LD23187p (Dmel\CG6686) in Drosophila melanogaster

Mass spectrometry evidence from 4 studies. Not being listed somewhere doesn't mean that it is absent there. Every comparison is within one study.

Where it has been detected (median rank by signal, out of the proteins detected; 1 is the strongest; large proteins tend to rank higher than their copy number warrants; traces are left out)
- testis	no. 3300 of 5700 (1 study)
- prepupa	no. 4400 of 6900 (1 study)

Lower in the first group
- P. entomophila infection (16 h) vs uninfected — dissected guts of adult female Drosophila melanogaster — 1.6-fold (n=5)

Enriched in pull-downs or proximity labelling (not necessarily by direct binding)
- UV crosslinked vs non-crosslinked — oligo-dT polyA+ RNA pull-downs from Drosophila S2 cells — quantified only in UV (n=3)